CTHT_0004130, non-specific serine/threonine protein kinase, Chaetomium thermophilum

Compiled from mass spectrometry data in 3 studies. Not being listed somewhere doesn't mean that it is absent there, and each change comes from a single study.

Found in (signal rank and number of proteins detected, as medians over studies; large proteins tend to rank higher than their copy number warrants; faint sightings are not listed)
- mycelium	rank 800 of 3700 (1 study)
- cultured cells	rank 1600 of 5000 (1 study)

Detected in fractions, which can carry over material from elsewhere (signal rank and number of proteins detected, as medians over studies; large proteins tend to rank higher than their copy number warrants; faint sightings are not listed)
- cultured cells, high-molecular-weight SEC fractions	rank 350 of 3000 (1 study)